== Canis lupus GLG1 (Golgi glycoprotein 1) ==

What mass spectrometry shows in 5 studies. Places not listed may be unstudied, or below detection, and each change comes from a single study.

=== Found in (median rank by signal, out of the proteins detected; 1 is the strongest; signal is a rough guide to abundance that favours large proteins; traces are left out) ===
- mammary tumor | no. 410 of 2000 (1 study)
- endothelial colony-forming cells | no. 950 of 7200 (1 study)

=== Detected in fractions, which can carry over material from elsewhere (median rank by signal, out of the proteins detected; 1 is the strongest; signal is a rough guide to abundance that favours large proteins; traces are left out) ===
- MDCK cells, extracellular vesicles | no. 140 of 780 (1 study)
- cecum, mucus | no. 640 of 2700 (1 study)

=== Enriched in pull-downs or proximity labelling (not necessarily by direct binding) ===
- claudin 15 pull-down vs GFP alone, in anti-GFP pull-downs from MDCK-C7 cells expressing tagged human claudins or GFP: 3.5-fold (n=4)
- claudin 18.2 pull-down vs GFP alone, in anti-GFP pull-downs from MDCK-C7 cells expressing tagged human claudins or GFP: 2.7-fold (n=4)
- claudin 9 pull-down vs GFP alone, in anti-GFP pull-downs from MDCK-C7 cells expressing tagged human claudins or GFP: 2.1-fold (n=4)